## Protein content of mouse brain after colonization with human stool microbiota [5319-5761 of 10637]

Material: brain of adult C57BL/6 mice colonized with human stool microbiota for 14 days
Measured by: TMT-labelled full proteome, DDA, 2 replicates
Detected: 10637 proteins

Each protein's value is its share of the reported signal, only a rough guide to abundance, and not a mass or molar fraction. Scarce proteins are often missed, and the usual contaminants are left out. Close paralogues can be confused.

Rank,Symbol,Name,Abundance (ppm)
5319,Rnf141,RING finger protein 141,15
5320,Rab9a,Ras-related protein Rab-9A,15
5321,Pdlim4,PDZ and LIM domain protein 4,15
5322,Gnb4,Guanine nucleotide-binding protein subunit beta-4,15
5323,Xxylt1,Xyloside xylosyltransferase 1,15
5324,Pcdhgc3,Protocadherin gamma C3,15
5325,Prrt1,Proline-rich transmembrane protein 1,15
5326,Ubl3,Ubiquitin-like protein 3,15
5327,Nsg2,Neuronal vesicle trafficking-associated protein 2,15
5328,Stmn2,Stathmin-2,15
5329,Dop1a,Protein DOP1A,15
5330,Timm17b,Mitochondrial import inner membrane translocase subunit Tim17-B,15
5331,Ucp1,Mitochondrial brown fat uncoupling protein 1,15
5332,Ccnt1,Cyclin-T1,15
5333,Luzp2,Leucine zipper protein 2,15
5334,Rab34,Ras-related protein Rab-34,15
5335,Setd2,Histone-lysine N-methyltransferase SETD2,15
5336,Wwc2,Protein WWC2,15
5337,Nmnat3,Nicotinamide/nicotinic acid mononucleotide adenylyltransferase 3,15
5338,Inpp4b,"Type II inositol 3,4-bisphosphate 4-phosphatase",15
5339,Thbd,Thrombomodulin,15
5340,Ppm1k,Protein phosphatase Mn(2+)-dependent 1K,15
5341,Ldhc,L-lactate dehydrogenase C chain,15
5342,Tmem263,Transmembrane protein 263,15
5343,Virma,Protein virilizer homolog,15
5344,Mon1b,Vacuolar fusion protein MON1 homolog B,15
5345,Ctc1,CST complex subunit CTC1,15
5346,Pdgfrb,Platelet-derived growth factor receptor beta,15
5347,Osgep,tRNA N6-adenosine threonylcarbamoyltransferase,15
5348,Unk,RING finger protein unkempt homolog,15
5349,Zc3h13,Zinc finger CCCH domain-containing protein 13,15
5350,N4bp1,NEDD4-binding protein 1,15
5351,Map2k3,Dual specificity mitogen-activated protein kinase kinase 3,15
5352,Rnaset2a,Ribonuclease T2-A,15
5353,Snrpd1,Small nuclear ribonucleoprotein Sm D1,15
5354,Nop2,28S rRNA (cytosine-C(5))-methyltransferase,15
5355,Ptdss2,Phosphatidylserine synthase 2,15
5356,Ttc7a,Tetratricopeptide repeat protein 7A,15
5357,Retreg1,Reticulophagy regulator 1,15
5358,Abca7,ATP-binding cassette sub-family A member 7,15
5359,Diablo,Diablo IAP-binding mitochondrial protein,15
5360,Ubap1,Ubiquitin-associated protein 1,15
5361,Pcnx3,Pecanex-like protein 3,15
5362,Qrsl1,"Glutamyl-tRNA(Gln) amidotransferase subunit A, mitochondrial",15
5363,Tle3,Transducin-like enhancer protein 3,15
5364,Dhrs3,Short-chain dehydrogenase/reductase 3,15
5365,Tspan3,Tetraspanin-3,15
5366,Tex264,Testis-expressed protein 264 homolog,15
5367,Abl1,Tyrosine-protein kinase ABL1,15
5368,Smtn,Smoothelin,15
5369,Ddx19b,RNA helicase,15
5370,Gdpgp1,GDP-D-glucose phosphorylase 1,15
5371,Emc3,ER membrane protein complex subunit 3,15
5372,Sco2,"Protein SCO2 homolog, mitochondrial",15
5373,Gabra4,Gamma-aminobutyric acid receptor subunit alpha-4,15
5374,Ptar1,Protein prenyltransferase alpha subunit repeat-containing 1,15
5375,Csrp3,Cysteine and glycine-rich protein 3,15
5376,Thada,tRNA (32-2'-O)-methyltransferase regulator THADA,15
5377,Xab2,Pre-mRNA-splicing factor SYF1,15
5378,Sigmar1,Sigma non-opioid intracellular receptor 1,15
5379,Pus1,Pseudouridylate synthase 1 homolog,15
5380,Rpl36,Large ribosomal subunit protein eL36,15
5381,Casp3,Caspase-3,15
5382,Tab1,TGF-beta-activated kinase 1 and MAP3K7-binding protein 1,15
5383,Mb,Myoglobin,15
5384,Spg11,Spatacsin,15
5385,Tmem178a,Transmembrane protein 178A,15
5386,Ctbp2,C-terminal-binding protein 2,15
5387,Wdr45,WD repeat domain phosphoinositide-interacting protein 4,15
5388,Arc,Activity-regulated cytoskeleton-associated protein,15
5389,Stk3,Serine/threonine-protein kinase 3,15
5390,Q922M7,Ashwin,15
5391,Depdc5,GATOR1 complex protein DEPDC5,15
5392,Wac,WW domain-containing adapter protein with coiled-coil,15
5393,Slc38a10,Solute carrier family 38 member 10,15
5394,Mfap1a,Microfibrillar-associated protein 1A,15
5395,Tmem132a,Transmembrane protein 132A,15
5396,Rbbp7,Histone-binding protein RBBP7,15
5397,Fbxo38,F-box only protein 38,15
5398,Chil3,Chitinase-like protein 3,15
5399,Gas2l1,GAS2-like protein 1,15
5400,Bach1,Transcription regulator protein BACH1,15
5401,Akr1c20,Akr1c20 protein,15
5402,Limk1,LIM domain kinase 1,15
5403,Tbp,TATA-box-binding protein,15
5404,Smg5,Nonsense-mediated mRNA decay factor SMG5,15
5405,Kcmf1,E3 ubiquitin-protein ligase KCMF1,15
5406,Nfix,Nuclear factor 1 X-type,15
5407,Dcaf11,DDB1- and CUL4-associated factor 11,15
5408,Panx2,Pannexin-2,15
5409,Pnpla7,Patatin-like phospholipase domain-containing protein 7,15
5410,Ggact,Gamma-glutamylaminecyclotransferase,15
5411,Limd2,LIM domain-containing protein 2,15
5412,Pigk,GPI-anchor transamidase,15
5413,Mul1,Mitochondrial ubiquitin ligase activator of NFKB 1,15
5414,Tmem135,Transmembrane protein 135,15
5415,Tmem35a,Novel acetylcholine receptor chaperone,15
5416,Sh2d3c,SH2 domain-containing protein 3C,15
5417,Garem1,GRB2-associated and regulator of MAPK protein,15
5418,Shisa9,Protein shisa-9,15
5419,Nell2,Protein kinase C-binding protein NELL2,15
5420,Lgals8,Galectin-8,15
5421,Mcc,Mutated in colorectal cancers,15
5422,Rac3,Ras-related C3 botulinum toxin substrate 3,15
5423,Sun1,SUN domain-containing protein 1,15
5424,Il16,Pro-interleukin-16,15
5425,Fars2,"Phenylalanine--tRNA ligase, mitochondrial",14
5426,Klhl11,Kelch-like protein 11,14
5427,Dguok,"Deoxyguanosine kinase, mitochondrial",14
5428,Rhof,Rho-related GTP-binding protein RhoF,14
5429,Arhgef5,Rho guanine nucleotide exchange factor 5,14
5430,Enpp3,Ectonucleotide pyrophosphatase/phosphodiesterase family member 3,14
5431,Myadm,Myeloid-associated differentiation marker,14
5432,Il1rapl1,Interleukin-1 receptor accessory protein-like 1,14
5433,Cyp2c37,Cytochrome P450 2C37,14
5434,Nup37,Nucleoporin Nup37,14
5435,Mrpl57,Large ribosomal subunit protein mL63,14
5436,Tmed8,Protein TMED8,14
5437,Plekha2,Pleckstrin homology domain-containing family A member 2,14
5438,Hltf,Helicase-like transcription factor,14
5439,H2-L,"H-2 class I histocompatibility antigen, L-D alpha chain",14
5440,Raver1,Ribonucleoprotein PTB-binding 1,14
5441,Lclat1,Lysocardiolipin acyltransferase 1,14
5442,Serac1,Protein SERAC1,14
5443,Ptprc,Receptor-type tyrosine-protein phosphatase C,14
5444,Kcnt1,Potassium channel subfamily T member 1,14
5445,Trmt1,tRNA (guanine(26)-N(2))-dimethyltransferase,14
5446,Neto2,Neuropilin and tolloid-like protein 2,14
5447,Ulk1,Serine/threonine-protein kinase ULK1,14
5448,Eogt,EGF domain-specific O-linked N-acetylglucosamine transferase,14
5449,Nhsl1,NHS-like protein 1,14
5450,Sgpp1,Sphingosine-1-phosphate phosphatase 1,14
5451,Sh3d19,SH3 domain-containing protein 19,14
5452,Pxdn,Peroxidasin homolog,14
5453,Bccip,BRCA2 and CDKN1A-interacting protein,14
5454,Stk38,Serine/threonine-protein kinase 38,14
5455,Adcy6,Adenylate cyclase type 6,14
5456,Zmym3,Zinc finger MYM-type protein 3,14
5457,Pik3r2,Phosphatidylinositol 3-kinase regulatory subunit beta,14
5458,St7,Suppressor of tumorigenicity 7 protein,14
5459,S100a11,Protein S100-A11,14
5460,Nifk,MKI67 FHA domain-interacting nucleolar phosphoprotein,14
5461,Wiz,Protein Wiz,14
5462,Gpc5,Glypican-5,14
5463,Mtfp1,Mitochondrial fission process protein 1,14
5464,Cstf2t,Cleavage stimulation factor subunit 2 tau variant,14
5465,Apoc1,Apolipoprotein C-I,14
5466,Tapbp,Tapasin,14
5467,Slc24a3,Sodium/potassium/calcium exchanger 3,14
5468,Nfx1,Transcriptional repressor NF-X1,14
5469,Grm4,Metabotropic glutamate receptor 4,14
5470,Hax1,HCLS1-associated protein X-1,14
5471,Pcdhac2,Protocadherin alpha C2,14
5472,Arl1,ADP-ribosylation factor-like protein 1,14
5473,Txlng,Gamma-taxilin,14
5474,Coq4,"Ubiquinone biosynthesis protein COQ4 homolog, mitochondrial",14
5475,Lemd2,LEM domain-containing protein 2,14
5476,Spats2,Spermatogenesis-associated serine-rich protein 2,14
5477,Palm3,Paralemmin-3,14
5478,Commd10,COMM domain-containing protein 10,14
5479,Stat2,Signal transducer and activator of transcription 2,14
5480,Polr3d,DNA-directed RNA polymerase III subunit RPC4,14
5481,Cltrn,Collectrin,14
5482,Phkg1,"Phosphorylase b kinase gamma catalytic chain, skeletal muscle/heart isoform",14
5483,Pltp,Phospholipid transfer protein,14
5484,Dscaml1,Cell adhesion molecule DSCAML1,14
5485,Elp5,Elongator complex protein 5,14
5486,Ttpal,Alpha-tocopherol transfer protein-like,14
5487,Col15a1,Collagen alpha-1(XV) chain,14
5488,Terf2,Telomeric repeat-binding factor 2,14
5489,Pde8a,"High affinity cAMP-specific and IBMX-insensitive 3',5'-cyclic phosphodiesterase 8A",14
5490,Apbb2,Amyloid beta precursor protein binding family B member 2,14
5491,Slc25a45,Solute carrier family 25 member 45,14
5492,Med17,Mediator of RNA polymerase II transcription subunit 17,14
5493,Vps13b,Intermembrane lipid transfer protein VPS13B,14
5494,Wdtc1,WD and tetratricopeptide repeats protein 1,14
5495,Pcmtd2,Protein-L-isoaspartate O-methyltransferase domain-containing protein 2,14
5496,Pon3,Serum paraoxonase/lactonase 3,14
5497,Fmo4,Dimethylaniline monooxygenase [N-oxide-forming] 4,14
5498,Cnnm4,Metal transporter CNNM4,14
5499,Nhp2,H/ACA ribonucleoprotein complex subunit 2,14
5500,Dcaf6,DDB1- and CUL4-associated factor 6,14
5501,Riok3,Serine/threonine-protein kinase RIO3,14
5502,Sp100,Nuclear autoantigen Sp-100,14
5503,Entpd6,Ectonucleoside triphosphate diphosphohydrolase 6,14
5504,Ttc4,Tetratricopeptide repeat protein 4,14
5505,Zfyve16,Zinc finger FYVE domain-containing protein 16,14
5506,Kdm6a,Lysine-specific demethylase 6A,14
5507,Chd5,Chromodomain-helicase-DNA-binding protein 5,14
5508,Wdr3,WD repeat-containing protein 3,14
5509,Mtfr1,Mitochondrial fission regulator 1,14
5510,Rundc3b,RUN domain-containing protein 3B,14
5511,Dner,Delta and Notch-like epidermal growth factor-related receptor,14
5512,Reep3,Receptor expression-enhancing protein 3,14
5513,Cnot6l,CCR4-NOT transcription complex subunit 6-like,14
5514,Coq8b,"Atypical kinase COQ8B, mitochondrial",14
5515,Q9D9H8,Mitochondrial protein C2orf69 homolog,14
5516,Pcp2,Purkinje cell protein 2,14
5517,Lamtor2,Ragulator complex protein LAMTOR2,14
5518,Map4k2,Mitogen-activated protein kinase kinase kinase kinase 2,14
5519,Plekhg5,Pleckstrin homology domain-containing family G member 5,14
5520,Dph2,2-(3-amino-3-carboxypropyl)histidine synthase subunit 2,14
5521,Tor1aip2,Torsin-1A-interacting protein 2,14
5522,Ddr1,Epithelial discoidin domain-containing receptor 1,14
5523,Nrsn1,Neurensin-1,14
5524,Abcc3,ATP-binding cassette sub-family C member 3,14
5525,Q9CWU4,UPF0690 protein C1orf52 homolog,14
5526,Cdo1,Cysteine dioxygenase type 1,14
5527,Kctd4,BTB/POZ domain-containing protein KCTD4,14
5528,Cavin3,Caveolae-associated protein 3,14
5529,Dcaf7,DDB1- and CUL4-associated factor 7,14
5530,Gorasp1,Golgi reassembly-stacking protein 1,14
5531,Stx3,Syntaxin-3,14
5532,Psmd10,26S proteasome non-ATPase regulatory subunit 10,14
5533,Hck,Tyrosine-protein kinase HCK,14
5534,Bicd1,Protein bicaudal D homolog 1,14
5535,Mpp7,MAGUK p55 subfamily member 7,14
5536,Kctd10,BTB/POZ domain-containing adapter for CUL3-mediated RhoA degradation protein 3,14
5537,Dph5,Diphthine methyl ester synthase,14
5538,Cep135,Centrosomal protein of 135 kDa,14
5539,Smg8,Nonsense-mediated mRNA decay factor SMG8,14
5540,Ubxn8,UBX domain-containing protein 8,14
5541,Babam2,BRISC and BRCA1-A complex member 2,14
5542,Tub,Tubby protein,14
5543,Dhx32,Putative pre-mRNA-splicing factor ATP-dependent RNA helicase DHX32,14
5544,Poglut3,Protein O-glucosyltransferase 3,14
5545,Smg7,Nonsense-mediated mRNA decay factor SMG7,14
5546,Tsc22d4,TSC22 domain family protein 4,14
5547,Sigirr,Single Ig IL-1-related receptor,14
5548,Ankrd46,Ankyrin repeat domain-containing protein 46,14
5549,Hp,Haptoglobin,14
5550,Postn,Periostin,14
5551,Patl1,Protein PAT1 homolog 1,14
5552,Nrbf2,Nuclear receptor-binding factor 2,14
5553,Nudcd2,NudC domain-containing protein 2,14
5554,Nelfa,Negative elongation factor A,14
5555,Scg5,Neuroendocrine protein 7B2,14
5556,Rrp9,U3 small nucleolar RNA-interacting protein 2,14
5557,Trmt10c,tRNA methyltransferase 10 homolog C,14
5558,C7,Complement component C7,14
5559,Pgghg,Protein-glucosylgalactosylhydroxylysine glucosidase,14
5560,Wdr41,WD repeat-containing protein 41,14
5561,Dhx37,DEAH (Asp-Glu-Ala-His) box polypeptide 37,14
5562,Sphk2,Sphingosine kinase 2,14
5563,Bmp2k,BMP-2-inducible protein kinase,14
5564,Slain2,SLAIN motif-containing protein 2,14
5565,Lingo2,Leucine-rich repeat and immunoglobulin-like domain-containing nogo receptor-interacting protein 2,14
5566,Sh3yl1,SH3 domain-containing YSC84-like protein 1,14
5567,Nxn,Nucleoredoxin,14
5568,B4galnt1,"Beta-1,4 N-acetylgalactosaminyltransferase 1",14
5569,Fibp,Acidic fibroblast growth factor intracellular-binding protein,14
5570,Nyap1,Neuronal tyrosine-phosphorylated phosphoinositide-3-kinase adapter 1,14
5571,Abcc6,ATP-binding cassette sub-family C member 6,14
5572,Kpna2,Importin subunit alpha-1,14
5573,Fbxw11,F-box/WD repeat-containing protein 11,14
5574,Tfb1m,"Dimethyladenosine transferase 1, mitochondrial",14
5575,Rer1,Protein RER1,14
5576,Osbpl10,Oxysterol-binding protein-related protein 10,14
5577,Tmcc3,Transmembrane and coiled-coil domain protein 3,14
5578,C9orf72,Guanine nucleotide exchange factor C9orf72 homolog,14
5579,Nipa1,Magnesium transporter NIPA1,14
5580,Maged2,MAGE family member D2,14
5581,Hmg20a,High mobility group protein 20A,14
5582,Nsrp1,Nuclear speckle splicing regulatory protein 1,14
5583,Tbl3,Transducin beta-like protein 3,14
5584,Evpl,Envoplakin,14
5585,Q8WUR0,Protein C19orf12 homolog,14
5586,Gyg1,Glycogenin-1,14
5587,Igtp,Immunity-related GTPase family M protein 3,14
5588,Rtn4r,Reticulon-4 receptor,13
5589,Pml,Protein PML,13
5590,Ercc2,General transcription and DNA repair factor IIH helicase subunit XPD,13
5591,Kcnb2,Potassium voltage-gated channel subfamily B member 2,13
5592,Wdr24,GATOR2 complex protein WDR24,13
5593,Nmd3,60S ribosomal export protein NMD3,13
5594,Dstyk,Dual serine/threonine and tyrosine protein kinase,13
5595,Ciao2b,Cytosolic iron-sulfur assembly component 2B,13
5596,Lrrc73,Gm88 protein,13
5597,Xpr1,Solute carrier family 53 member 1,13
5598,Tssc4,U5 small nuclear ribonucleoprotein TSSC4,13
5599,Armcx2,Armadillo repeat-containing X-linked protein 2,13
5600,Brinp2,BMP/retinoic acid-inducible neural-specific protein 2,13
5601,Cdk7,Cyclin-dependent kinase 7,13
5602,Errfi1,ERBB receptor feedback inhibitor 1,13
5603,Chrm4,Muscarinic acetylcholine receptor M4,13
5604,Lhfpl4,LHFPL tetraspan subfamily member 4 protein,13
5605,Bst2,Bone marrow stromal antigen 2,13
5606,Commd3,COMM domain-containing protein 3,13
5607,Slc19a1,Reduced folate transporter,13
5608,Nfrkb,Nuclear factor related to kappa-B-binding protein,13
5609,Ero1b,ERO1-like protein beta,13
5610,Emc7,Endoplasmic reticulum membrane protein complex subunit 7,13
5611,Tmem41b,Transmembrane protein 41B,13
5612,Card6,"Caspase recruitment domain family, member 6",13
5613,Zmym4,Zinc finger MYM-type protein 4,13
5614,Gab2,GRB2-associated-binding protein 2,13
5615,Rasa2,Ras GTPase-activating protein 2,13
5616,Ttc9b,Tetratricopeptide repeat protein 9B,13
5617,Pus7,Pseudouridylate synthase 7 homolog,13
5618,Nup62,Nuclear pore glycoprotein p62,13
5619,Ergic2,Endoplasmic reticulum-Golgi intermediate compartment protein 2,13
5620,Syvn1,E3 ubiquitin-protein ligase synoviolin,13
5621,Ddx47,Probable ATP-dependent RNA helicase DDX47,13
5622,Rdh16f2,Cis-retinol/3alpha hydroxysterol short-chain dehydrogenase-like protein,13
5623,Ndst1,Bifunctional heparan sulfate N-deacetylase/N-sulfotransferase 1,13
5624,Ripk1,Receptor-interacting serine/threonine-protein kinase 1,13
5625,Erg28,Ergosterol biosynthetic protein 28 homolog,13
5626,Ptbp3,Polypyrimidine tract-binding protein 3,13
5627,Pard6b,Partitioning defective 6 homolog beta,13
5628,Alg1,Chitobiosyldiphosphodolichol beta-mannosyltransferase,13
5629,Osbpl7,Oxysterol-binding protein,13
5630,Xkr4,XK-related protein 4,13
5631,Csnk1d,Casein kinase I isoform delta,13
5632,Prkrip1,PRKR-interacting protein 1,13
5633,Ptcd2,"Pentatricopeptide repeat-containing protein 2, mitochondrial",13
5634,Apod,Apolipoprotein D,13
5635,Tmem132e,Transmembrane protein 132E,13
5636,Bloc1s5,Biogenesis of lysosome-related organelles complex 1 subunit 5,13
5637,Ptgis,Prostacyclin synthase,13
5638,Sike1,Suppressor of IKBKE 1,13
5639,Pak4,Serine/threonine-protein kinase PAK 4,13
5640,Eif2ak4,eIF-2-alpha kinase GCN2,13
5641,Cnpy4,Protein canopy homolog 4,13
5642,Marchf5,E3 ubiquitin-protein ligase MARCHF5,13
5643,Anapc4,Anaphase-promoting complex subunit 4,13
5644,Tmem178b,Transmembrane protein 178B,13
5645,Igsf3,Immunoglobulin superfamily member 3,13
5646,R3hcc1,R3H and coiled-coil domain-containing protein 1,13
5647,Ptk7,Inactive tyrosine-protein kinase 7,13
5648,Brd8,Bromodomain-containing protein 8,13
5649,Pak6,Serine/threonine-protein kinase PAK 6,13
5650,Sdc4,Syndecan-4,13
5651,Itgb5,Integrin beta-5,13
5652,Cd44,CD44 antigen,13
5653,Rfc2,Replication factor C subunit 2,13
5654,Aamp,Angio-associated migratory protein,13
5655,Cbln3,Cerebellin-3,13
5656,Msto1,Protein misato homolog 1,13
5657,Nbeal2,Neurobeachin-like protein 2,13
5658,Stra6l,Stimulated by retinoic acid gene 6 protein-like,13
5659,Pcgf2,Polycomb group RING finger protein 2,13
5660,Rapgef3,Rap guanine nucleotide exchange factor 3,13
5661,Rgs3,Regulator of G-protein signaling 3,13
5662,Fbxo31,F-box only protein 31,13
5663,Ccdc28a,Coiled-coil domain-containing 28A,13
5664,Rab11fip1,Rab11 family-interacting protein 1,13
5665,Dtx3l,E3 ubiquitin-protein ligase DTX3L,13
5666,Znf592,Zinc finger protein 592,13
5667,Exosc6,Exosome complex component MTR3,13
5668,Sfswap,"Splicing factor, suppressor of white-apricot homolog",13
5669,Frmd8,FERM domain-containing protein 8,13
5670,Usp48,Ubiquitin carboxyl-terminal hydrolase 48,13
5671,Pex26,Peroxisome assembly protein 26,13
5672,Plod1,"Procollagen-lysine,2-oxoglutarate 5-dioxygenase 1",13
5673,Tmem266,Transmembrane protein 266,13
5674,Asphd2,Aspartate beta-hydroxylase domain-containing protein 2,13
5675,Keap1,Kelch-like ECH-associated protein 1,13
5676,Abhd17b,Alpha/beta hydrolase domain-containing protein 17B,13
5677,Fen1,Flap endonuclease 1,13
5678,Snap23,Synaptosomal-associated protein 23,13
5679,Aff4,AF4/FMR2 family member 4,13
5680,Nbeal1,Neurobeachin-like 1,13
5681,Cnot9,CCR4-NOT transcription complex subunit 9,13
5682,Khdc4,KH homology domain-containing protein 4,13
5683,Cntn3,Contactin-3,13
5684,Ubac2,Ubiquitin-associated domain-containing protein 2,13
5685,Mettl3,N(6)-adenosine-methyltransferase catalytic subunit METTL3,13
5686,Pcsk1,Neuroendocrine convertase 1,13
5687,Atpaf2,ATP synthase mitochondrial F1 complex assembly factor 2,13
5688,Rreb1,Ras-responsive element-binding protein 1,13
5689,Sult1b1,Sulfotransferase 1B1,13
5690,Hpgd,15-hydroxyprostaglandin dehydrogenase [NAD(+)],13
5691,Exosc5,Exosome complex component RRP46,13
5692,Scgn,Secretagogin,13
5693,Rrp1,Ribosomal RNA processing protein 1 homolog A,13
5694,Slc12a4,Solute carrier family 12 member 4,13
5695,Eng,Endoglin,13
5696,Fbxo4,F-box only protein 4,13
5697,Ifit1,Antiviral innate immune response effector IFIT1,13
5698,Ibtk,Inhibitor of Bruton tyrosine kinase,13
5699,Fez1,Fasciculation and elongation protein zeta-1,13
5700,Ppp3cc,Serine/threonine-protein phosphatase 2B catalytic subunit gamma isoform,13
5701,Ndufaf3,NADH dehydrogenase [ubiquinone] 1 alpha subcomplex assembly factor 3,13
5702,Rhbdf1,Inactive rhomboid protein 1,13
5703,Sil1,Nucleotide exchange factor SIL1,13
5704,Ptprm,Receptor-type tyrosine-protein phosphatase mu,13
5705,Uxt,Protein UXT,13
5706,L3hypdh,Trans-L-3-hydroxyproline dehydratase,13
5707,Mfsd4a,Major facilitator superfamily domain-containing protein 4A,13
5708,Slc5a7,High affinity choline transporter 1,13
5709,Gamt,Guanidinoacetate N-methyltransferase,13
5710,Mxra7,Matrix-remodeling-associated protein 7,13
5711,Gmeb2,Glucocorticoid modulatory element-binding protein 2,13
5712,Plekhf2,Pleckstrin homology domain-containing family F member 2,13
5713,Naglu,Alpha-N-acetylglucosaminidase,13
5714,Slc25a44,Solute carrier family 25 member 44,13
5715,Abcd1,ATP-binding cassette sub-family D member 1,13
5716,Ptrhd1,Putative peptidyl-tRNA hydrolase PTRHD1,13
5717,Pcnx1,Pecanex-like protein 1,13
5718,Cbln2,Cerebellin-2,13
5719,Map3k10,Mitogen-activated protein kinase kinase kinase 10,13
5720,Bbs7,BBSome complex member BBS7,13
5721,Sumo3,Small ubiquitin-related modifier 3,13
5722,Rint1,RAD50-interacting protein 1,13
5723,Abca9,ATP-binding cassette sub-family A member 9,13
5724,Trip6,Thyroid receptor-interacting protein 6,13
5725,Adi1,Acireductone dioxygenase,13
5726,Tut4,Terminal uridylyltransferase 4,13
5727,Arhgef40,Rho guanine nucleotide exchange factor 40,13
5728,Xpnpep3,Xaa-Pro aminopeptidase 3,13
5729,Dusp15,Dual specificity protein phosphatase 15,13
5730,Cabin1,Calcineurin-binding protein 1,13
5731,Dapk3,Death-associated protein kinase 3,13
5732,Tnfaip8,Tumor necrosis factor alpha-induced protein 8,13
5733,Mrps11,Small ribosomal subunit protein uS11m,13
5734,Cd63,CD63 antigen,13
5735,Fam3c,Protein FAM3C,13
5736,Atp6v1c2,V-type proton ATPase subunit C 2,13
5737,Dchs1,Protocadherin-16,13
5738,Utp20,Small subunit processome component 20 homolog,13
5739,Bckdhb,"2-oxoisovalerate dehydrogenase subunit beta, mitochondrial",13
5740,Nop14,Nucleolar protein 14,13
5741,Fgd6,"FYVE, RhoGEF and PH domain-containing protein 6",13
5742,Ndc1,Nucleoporin NDC1,13
5743,Unc5a,Netrin receptor UNC5A,12
5744,Atp6v1g3,V-type proton ATPase subunit G 3,12
5745,Tom1l1,TOM1-like protein 1,12
5746,Akap11,A kinase (PRKA) anchor protein 11,12
5747,Mrpl14,Large ribosomal subunit protein uL14m,12
5748,Q6PIU9,Uncharacterized protein FLJ45252 homolog,12
5749,Ctsl,Procathepsin L,12
5750,Tyw5,tRNA wybutosine-synthesizing protein 5,12
5751,Sharpin,Sharpin,12
5752,Nrbp1,Nuclear receptor-binding protein,12
5753,Uqcc3,Ubiquinol-cytochrome-c reductase complex assembly factor 3,12
5754,Ephb6,Ephrin type-B receptor 6,12
5755,Kdm5a,Lysine-specific demethylase 5A,12
5756,Szt2,KICSTOR complex protein SZT2,12
5757,Nphs2,Podocin,12
5758,Mkrn2,E3 ubiquitin-protein ligase makorin-2,12
5759,Creg1,Protein CREG1,12
5760,Irgm2,Immunity-related GTPase family M protein 2,12
5761,Acot4,Peroxisomal succinyl-coenzyme A thioesterase,12